SDMA

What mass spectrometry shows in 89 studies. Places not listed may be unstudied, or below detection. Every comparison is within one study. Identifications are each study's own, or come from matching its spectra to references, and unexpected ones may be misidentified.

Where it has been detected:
blood plasma (Homo sapiens): 12 studies
blood serum (Homo sapiens): 10 studies
feces (Homo sapiens): 5 studies
blood plasma (Mus musculus): 5 studies
liver (Mus musculus): 4 studies
gastrocnemius muscle (Mus musculus): 4 studies
urine (Homo sapiens): 3 studies
feces (Mus musculus): 3 studies
cecal contents (Mus musculus): 3 studies
blood serum (Mus musculus): 3 studies
liver (Rattus norvegicus): 3 studies
feces (microbial community with Homo sapiens): 3 studies
brain (Mus musculus): 2 studies
blood serum (Rattus norvegicus): 2 studies
blood serum (Bos taurus): 1 study
whole animal (Caenorhabditis elegans): 1 study
head (Drosophila melanogaster): 1 study
cultured cells (Eggerthella lenta): 1 study
cultured cells (Fusobacterium nucleatum): 1 study
latex (Hevea brasiliensis): 1 study
A549 cells (Homo sapiens): 1 study
A549 cells (Homo sapiens with Rickettsia parkeri): 1 study
cord blood serum (Homo sapiens): 1 study
vaginal fluid (Homo sapiens): 1 study
liver (Homo sapiens): 1 study
melanoma xenograft tumor (Homo sapiens with Mus musculus): 1 study
thyroid (Homo sapiens): 1 study
tear fluid (Homo sapiens): 1 study
HT-1080 cells (Homo sapiens): 1 study
T cells (Homo sapiens): 1 study
vitreous humor (Homo sapiens): 1 study
IMR-90 cells (Homo sapiens): 1 study
gut (Mus musculus): 1 study
duodenum content (Mus musculus): 1 study
feces (Mus musculus with Bacteroides acidifaciens): 1 study
feces (Mus musculus with Clostridia): 1 study
feces (Mus musculus with Escherichia coli): 1 study
hypothalamus (Mus musculus): 1 study
nucleus accumbens (Mus musculus): 1 study
tumor-infiltrating neutrophils (Mus musculus): 1 study
cecum (Mus musculus): 1 study
cecum (Mus musculus with microbial community): 1 study
heart (Mus musculus): 1 study
cortex (Mus musculus): 1 study
hippocampus (Mus musculus): 1 study
cerebral cortex (Mus musculus): 1 study
CD4+ T cells (Mus musculus): 1 study
portal vein plasma (Mus musculus): 1 study
blood serum (Oncorhynchus mykiss): 1 study
skeletal muscle (Oryctolagus cuniculus): 1 study
infected red blood cells (Plasmodium falciparum with Homo sapiens): 1 study
cultured cells (Porphyromonas gingivalis): 1 study
blood plasma (Rattus norvegicus): 1 study
hippocampus (Rattus norvegicus): 1 study
cortex (Rattus norvegicus): 1 study
hypothalamus (Rattus norvegicus): 1 study
gastrocnemius muscle (Rattus norvegicus): 1 study
skeletal muscle (vastus lateralis) (Rattus norvegicus): 1 study
heart (Rattus norvegicus): 1 study
kidney (Rattus norvegicus): 1 study
adrenal gland (Rattus norvegicus): 1 study
colon (Rattus norvegicus): 1 study
spleen (Rattus norvegicus): 1 study
ovary (Rattus norvegicus): 1 study
lung (Rattus norvegicus): 1 study
small intestine (Rattus norvegicus): 1 study
white adipose tissue (Rattus norvegicus): 1 study
vena cava (Rattus norvegicus): 1 study
gut (microbial community with Mus musculus): 1 study
small intestine contents (microbial community with Mus musculus): 1 study
cecal contents (microbial community with Mus musculus): 1 study
feces (microbial community with Mus musculus): 1 study

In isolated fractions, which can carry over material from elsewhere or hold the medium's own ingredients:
endometrial mesenchymal stem cells, culture medium (Homo sapiens): 1 study
HT-29 cells, culture medium (Homo sapiens): 1 study
Caco-2 cells, culture medium (Homo sapiens): 1 study
culture medium (Homo sapiens): 1 study
HEC-1-A cells, culture medium (Streptococcus pyogenes with Homo sapiens): 1 study
cultured cells, culture medium (Veillonella parvula): 1 study
culture medium (microbial community with Mus musculus): 1 study

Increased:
serum of human adults; sepsis-induced indirect ARDS vs non-ARDS controls: 2-fold (n=30)
cecal contents of C57BL/6 mice; DSS colitis (1.5% DSS for 5 days) vs control: 3.2-fold (n=5)
cecal contents of mice; 4 °C vs 22 °C ambient temperature for 7 days: 1.9-fold (n=10)
cecal contents of BALB/c mice colonized with a 14-member synthetic human gut microbiota; fiber-rich vs fiber-free diet, both colonized with 14SM: 1.7-fold (n=4)
cecal contents of BALB/c mice colonized with a 14-member synthetic human gut microbiota vs cecal contents of germ-free BALB/c mice; 14SM colonization vs germ-free, both on fiber-free diet: 2.5-fold (n=4)
cecal contents of BALB/c mice colonized with a 14-member synthetic human gut microbiota vs cecal contents of germ-free BALB/c mice; 14SM colonization vs germ-free, both on fiber-rich diet: 3.8-fold (n=4)
feces of adult male C57BL/6 mice; Altered Schaedler flora colonization vs germ-free: 1.6-fold (n=6)
feces of adult male C57BL/6 mice; specific pathogen free microbiota vs germ-free: 1.9-fold (n=6)
gastrocnemius muscle of 4-month-old male muscle-specific FoxO1,3,4 triple-knockout mice vs gastrocnemius muscle of 4-month-old male FoxO1,3,4flox/flox mice; FoxO1,3,4 muscle knockout vs FoxO1,3,4flox/flox, both not immobilized: 2-fold (n=4)
liver of C57BL/6 mice; day 1 vs day 7 after birth: 4.7-fold (n=3)
WM3311 human melanoma xenograft tumors in mice; LCT-MCT ketogenic diet vs control diet: 1.5-fold (n=9)
whole Caenorhabditis elegans worms; fasting for 4 hours vs fed ad libitum: 1.6-fold (n=3)

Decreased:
in vitro differentiated CD4+ T cells from wild-type C57BL/6 mice; Th17 conditions vs no added cytokines, wild type: 1.6-fold (n=3)
cecal contents of 129S6/SvEvTac mice; high-fat diet (placebo water) vs chow diet: 4-fold (n=4)
cecal contents of C57BL/6J mice; high-fat diet (placebo water) vs chow diet: 2-fold (n=3)
cecal contents of male 129S1 mice fed a high-fat diet vs cecal contents of male C57BL/6J mice fed a high-fat diet; 129S1 vs C57BL/6J: 2.7-fold (n=6)
cecal contents of male 129S6 mice fed a high-fat diet vs cecal contents of male C57BL/6J mice fed a high-fat diet; 129S6 vs C57BL/6J: 2.8-fold (n=6)
feces of germ-free C57BL/6 mice; Clostridia consortium colonization vs germ-free: 2.3-fold (n=4)
feces of germ-free C57BL/6 mice; Escherichia coli colonization vs germ-free: 4.7-fold (n=3)
gastrocnemius muscle of 11-week-old male C57BL/6J mice; 7 days hindlimb immobilization vs control: 1.7-fold (n=4)
liver of C57BL/6 mice; day 28 vs day 7 after birth: 16-fold (n=5)